# Homo sapiens WWP1, NEDD4-like E3 ubiquitin-protein ligase WWP1

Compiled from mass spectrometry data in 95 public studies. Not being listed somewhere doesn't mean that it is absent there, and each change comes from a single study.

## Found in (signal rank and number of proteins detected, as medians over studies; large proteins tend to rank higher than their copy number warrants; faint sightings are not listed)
- urinary bladder: #190 of 1600 (1 study)
- MDA-MB-468 cells: #2500 of 11000 (1 study)
- LS180 cells: #3200 of 11000 (1 study)
- LNCaP AI cells: #2900 of 6700 (1 study)
- skeletal muscle: #2700 of 4900 (2 studies, 2700 to 2800)
- liver: #3000 of 5700 (4 studies, 2300 to 3600)
- 22Rv1 cells: #3500 of 7300 (1 study)
- JJN-3 cells: #3800 of 8400 (1 study)
- metastatic pancreatic ductal adenocarcinoma tumor: #3600 of 7000 (1 study)
- A549 cells: #4100 of 8800 (2 studies, 3900 to 4300)
- hepatocytes: #3300 of 5200 (2 studies, 3100 to 3500)
- HCT116 cells: #4400 of 9000 (2 studies, 3100 to 5800)
- D283 Med cells: #4600 of 9600 (1 study)
- Jurkat cells: #4300 of 8400 (2 studies, 3500 to 5100)
- A2780 cells: #4100 of 7300 (1 study)
- trophectoderm-like cells: #4400 of 8600 (1 study)
- HFFF-TERT fibroblasts (Homo sapiens with human cytomegalovirus): #3600 of 5800 (1 study)
- thoracic aorta: #3900 of 6800 (1 study)
- lymphoma cell lines: #4600 of 9100 (1 study)
- BT-549 cells: #4200 of 7500 (1 study)
- NCI-H929 cells: #4500 of 8500 (1 study)
- HEK293T cells: #4400 of 7800 (6 studies, 3600 to 6700)
- SK-BR-3 cells: #3800 of 5600 (1 study)
- prefrontal cortex: #4700 of 8500 (1 study)
- prostate cancer cells: #4700 of 8400 (2 studies, 4100 to 5300)
- NCI-H1568 cells: #4500 of 7200 (1 study)
- HEK293 Flp-In cells: #4900 of 8400 (1 study)
- A549 cells (Homo sapiens with Influenza A virus): #4900 of 8600 (1 study)
- HT-29 cells: #4600 of 7500 (3 studies, 4400 to 5100)
- RKO cells: #4500 of 7100 (2 studies, 4000 to 5000)
- K029A cells: #4400 of 6600 (1 study)
- renal proximal tubular epithelial cells (Homo sapiens with BK polyomavirus): #4400 of 6400 (1 study)
- kidney tubular epithelial cells: #5300 of 9200 (1 study)
- glioma stem cells: #4600 of 7000 (1 study)
- renal proximal tubular epithelial cells: #4400 of 6400 (1 study)
- HepG2 cells: #5200 of 8600 (2 studies, 4500 to 5900)
- MCF-7 cells: #5000 of 7800 (2 studies, 4500 to 5400)
- IMR-90 cells: #4900 of 7500 (1 study)
- induced pluripotent stem cells: #4800 of 7100 (1 study)
- Mast97 cells: #5300 of 8700 (1 study)
- MDA-MB-231 cells: #5500 of 9300 (3 studies, 4600 to 5800)
- SH-SY5Y cells: #5500 of 9200 (2 studies, 5200 to 5700)
- MAST109 cells: #5300 of 8700 (1 study)
- embryoid bodies: #5700 of 9500 (1 study)
- head and neck squamous cell carcinoma tumor: #5600 of 9200 (1 study)
- KBM-7 cells: #5100 of 7500 (1 study)
- OCI-Ly1 cells: #5300 of 7900 (1 study)
- KCNR cells: #5500 of 8700 (1 study)
- A-498 cells: #5100 of 7400 (1 study)
- mammary xenograft tumor (Homo sapiens with Mus musculus): #5500 of 8300 (1 study)
- HT-1080 cells: #5900 of 8900 (1 study)
- PC-3 cells: #6200 of 9000 (1 study)
- Merkel cell carcinoma xenograft tumor (Homo sapiens with Mus musculus): #7100 of 11000 (1 study)
- iPSC-derived cardiomyocytes: #7200 of 11000 (1 study)

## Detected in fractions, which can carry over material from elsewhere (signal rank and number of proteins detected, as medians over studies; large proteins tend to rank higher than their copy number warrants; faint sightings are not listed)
- HEK293T cells, extracellular vesicles: #630 of 2500 (1 study)

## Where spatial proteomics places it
- Golgi apparatus, including endosome and lysosome (UniProt gives cytoplasm and cell membrane): MCF7 cells, NCI-H322 cells
- plasma membrane: HEK293 cells, iNeurons

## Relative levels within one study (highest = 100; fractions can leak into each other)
- thyroid cancer cells 100, esophagus cancer cell lines 32, prostate cancer cell lines 31, pleura cancer cell lines 29, down to biliary tract cancer cell lines 17
- HCC1419 cells 100, HCC38 cells 21, MCF7 cells 19, HCC1143 cells 18, down to MDA-MB-157 cells 12
- BT-549 cells 100, SUM185PE cells 88, HCC2157 cells 81, MDA-MB-453 cells 63, down to MDA-MB-468 cells 51
- MOLT-16 cells 100, TALL-104 cells 80, COG-LL-317 cells 77, MOLT-3 cells 71, down to COG-LL-394h cells 26
- fractions of HEK293T cells: microsomes 100, SEC61b-positive ER membrane vesicles 67, whole 56

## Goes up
- human A549 lung adenocarcinoma cells | bleomycin (60 ug/mL, 72 h) vs DMSO control | 1.7x (n=5)
- human HCC827 lung adenocarcinoma cells | gefitinib-resistant HCC827/GR vs parental HCC827 | 4.7x (n=3)
- lysosomes purified from human HEK293T cells | LYSET knockout vs wild type | 4.1x (n=3)
- proliferative early-passage human IMR90 lung fibroblasts | serum starvation (0.01% FBS, 1 day) vs complete medium | 2.2x (n=3)
- human iPSC-derived cells carrying doxycycline-inducible NGN2, cultured feeder-free | day 14 of neuronal induction vs undifferentiated iPSCs | 1.7x (n=3)
- human iPSC-derived cardiomyocytes | day 60 vs day 5 of maturation, cTnC D65A mutant | 3.2x (n=3)
- lysosomes isolated by Lyso-IP from human K562 CRISPRi cells (total lysosomal extract) | MYLIP knockdown vs non-targeting control | 1.6x (n=3)
- lysosomes isolated by Lyso-IP from human K562 CRISPRi cells (total lysosomal extract) | ATP6V1E1 knockdown vs non-targeting control | 1.7x (n=3)
- liver tissue from patients with hepatocellular carcinoma | hepatocellular carcinoma tumor vs adjacent non-tumor tissue | 1.5x (n=124)
- human LNCaP cells grown in charcoal-stripped serum medium | 10 nM R1881 vs ethanol vehicle | 1.7x (n=3)
- human MCF10A cells | TGF-β1 (10 days) vs untreated | 1.5x (n=2)
- human MCF7 breast cancer cells | long-term estrogen-deprived (LTED) cells in their own estrogen-free medium vs parental cells in normal medium | 1.9x (n=3)
- human MCF7 breast cancer cells | tamoxifen-resistant (TAMR) cells with 4-hydroxytamoxifen vs parental cells in normal medium | 1.6x (n=3)
- human MCF7 breast cancer cells | long-term estrogen deprivation vs parental regular medium | 1.7x (n=3)
- human SH-SY5Y neuroblastoma cells | differentiation for 10 days vs undifferentiated, wild type | 1.9x (n=3)

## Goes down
- extracellular vesicles isolated from human amniotic fluid | term vs second trimester gestation | 2.1x (n=6)
- embryoid bodies differentiated from human H9 embryonic stem cells vs human H9 embryonic stem cells | embryoid body differentiation vs undifferentiated stem cells | 1.3x (n=3)
- human HCCLM3 hepatocellular carcinoma cells | TGFB1 (10 ng/mL, 48 h) vs untreated | 2.1x (n=3)
- human HEK293 cells | COX6B1 knockout vs wild type | 1.6x (n=3)
- small extracellular vesicles from the supernatant of human iPSC-derived astrocytes | JC polyomavirus infection (day 28) vs mock infection | 1.9x (n=4)
- human Ff-I01 iPSCs differentiated into hepatocyte-like cells in 2D culture | day 9 of differentiation vs day 0 iPSCs | 1.6x (n=3)
- human Ff-I01 iPSCs differentiated into hepatocyte-like cells in 2D culture | day 11 of differentiation vs day 0 iPSCs | 1.7x (n=3)
- human Ff-I01 iPSCs differentiated into hepatocyte-like cells in 2D culture | day 13 of differentiation vs day 0 iPSCs | 1.8x (n=3)
- human Ff-I01 iPSCs differentiated into hepatocyte-like cells in 2D culture | day 17 of differentiation vs day 0 iPSCs | 2.2x (n=2)
- human Ff-I01 iPSCs differentiated into hepatocyte-like cells in 2D culture | day 21 of differentiation vs day 0 iPSCs | 3.1x (n=3)
- human MCF7 breast cancer cells | STARD7 shRNA knockdown vs control shRNA | 3.5x (n=3)
- human MM.1S multiple myeloma cells | pomalidomide (24 h) vs DMSO | 1.8x (n=2)
- human MM.1S multiple myeloma cells | palbociclib (24 h) vs DMSO | 1.7x (n=2)
- human MM.1S multiple myeloma cells | YKL-06-102 (24 h) vs DMSO | 1.9x (n=2)
- human NCI-H1944 lung adenocarcinoma cells | IFN-γ (48 h) vs no IFN-γ, both with negative control siRNA | 1.4x (n=3)
- human NCI-H1944 lung adenocarcinoma cells | IFN-γ (48 h) vs no IFN-γ, both with PTP4A1 siRNA | 1.3x (n=3)
- human OMM2.5 uveal melanoma cells expressing Cas9 with a doxycycline-inducible CDS2 sgRNA | doxycycline-induced CDS2 knockout vs DMSO vehicle | 1.3x (n=3)
- primary proximal tubular epithelial cells cultured from human kidney | hypoxia (1% O2, 24 h) vs normoxia (20% O2, 24 h) | 1.3x (n=3)
- human induced pluripotent stem cell-derived retinal pigment epithelium monolayers | 12 h after enzymatic dissociation vs undissociated monolayer | 1.5x (n=3)
- human induced pluripotent stem cell-derived retinal pigment epithelium monolayers | 48 h after enzymatic dissociation vs undissociated monolayer | 1.4x (n=3)
- human U1 promonocytic cells latently infected with HIV-1 | prostratin vs untreated | 1.4x (n=3)
- human U1 promonocytic cells latently infected with HIV-1 | DON vs untreated | 1.4x (n=3)
- human U937 promonocytic cells | DON plus prostratin vs untreated | 1.7x (n=3)
- human VL-17A cells (HepG2 derivative overexpressing alcohol dehydrogenase and CYP2E1) | 100 mM ethanol for 48 h vs untreated | 1.5x (n=5)

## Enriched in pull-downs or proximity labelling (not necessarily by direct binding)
- nuclear extracts of human FU-UR-1 renal cell carcinoma cells | anti-ASPSCR1 IP vs control IgG IP | 3.7x (n=2)
- immunoprecipitates from iPSC-derived human neural stem cells (day 15) | PRPF6 pull-down vs no-antibody control | quantified only in PRPF6 IP (n=4)

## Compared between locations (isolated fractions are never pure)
- Homo sapiens CD4+ T cells | nucleus vs cytosol, resting cells | 1.5x higher (n=3)
- human HEK293T cells expressing cleavable epitope-tagged REEP5 | microsomes vs cell lysate | 1.8x higher (n=3)
- human HEK293T cells expressing cleavable epitope-tagged SEC61b | microsomes vs cell lysate | 1.7x higher (n=3)